Title: methylmalonate-semialdehyde dehydrogenase (CoA acylating) (NCU09266), Neurospora crassa

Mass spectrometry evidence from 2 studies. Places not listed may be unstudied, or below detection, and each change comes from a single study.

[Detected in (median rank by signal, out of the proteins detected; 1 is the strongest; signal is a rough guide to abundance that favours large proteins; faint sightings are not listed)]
conidia — no. 240 of 3600 (1 study)
mycelium — no. 470 of 3600 (1 study)
cultured cells — no. 1100 of 3600 (1 study)